Nitrososphaera viennensis 2-isopropylmalate synthase (leuA) [A0A060HHN8]

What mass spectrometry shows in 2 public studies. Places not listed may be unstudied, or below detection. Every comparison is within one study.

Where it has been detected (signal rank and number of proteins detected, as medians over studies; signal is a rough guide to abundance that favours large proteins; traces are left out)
cultured cells — no. 520 of 1100 (2 studies, 430 to 620)

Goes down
Nitrososphaera viennensis strain EN76 cultures; 0.1 mM vs 2 mM inorganic carbon, with catalase: 4.5x (n=9)
Nitrososphaera viennensis strain EN76 cultures; 0 mM vs 0.25 mM inorganic carbon, with pyruvate: 3x (n=5)
Nitrososphaera viennensis strain EN76 cultures; 0.1 mM vs 0.25 mM inorganic carbon, with pyruvate: 3.1x (n=5)